# ylmB (N-formyl-4-amino-5-aminomethyl-2-methylpyrimidine deformylase) in Bacillus subtilis

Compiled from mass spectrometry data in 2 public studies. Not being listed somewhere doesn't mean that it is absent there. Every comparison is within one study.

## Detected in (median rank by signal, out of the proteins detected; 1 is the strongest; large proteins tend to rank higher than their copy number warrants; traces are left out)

spores and germinating cells; rank 720 of 1500 (1 study)

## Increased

20 h vs 8 h of biofilm growth — pellicle biofilm of Bacillus subtilis NCIB 3610 — 2.8-fold (n=3)
32 h vs 8 h of biofilm growth — pellicle biofilm of Bacillus subtilis NCIB 3610 — 6.6-fold (n=3)